## F1N3L5, Uncharacterized protein, Bos taurus

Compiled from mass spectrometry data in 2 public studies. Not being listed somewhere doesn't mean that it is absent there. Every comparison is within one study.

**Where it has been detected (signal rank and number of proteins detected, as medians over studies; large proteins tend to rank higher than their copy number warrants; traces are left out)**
  vitreous humor [#390 of 1200 (1 study)]

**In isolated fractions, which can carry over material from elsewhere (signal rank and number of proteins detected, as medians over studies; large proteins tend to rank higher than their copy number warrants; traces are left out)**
  articular cartilage, culture medium [#130 of 470 (1 study)]
  vitreous humor, extracellular vesicles [#240 of 970 (1 study)]

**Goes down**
  TNFα/IL-6/sIL-6R cytokines vs untreated — culture medium of knee articular cartilage explants from 1-2-week-old calves — 3.4-fold (n=3)
  mechanical injury vs uninjured — culture medium of knee articular cartilage explants from 1-2-week-old calves — 2.6-fold (n=3)
  injury plus cytokines vs untreated — culture medium of knee articular cartilage explants from 1-2-week-old calves — 2.8-fold (n=3)
  dexamethasone vs untreated — culture medium of knee articular cartilage explants from 1-2-week-old calves — 7.2-fold (n=3)
  dexamethasone vs none, both after mechanical injury — culture medium of knee articular cartilage explants from 1-2-week-old calves — 2.9-fold (n=3)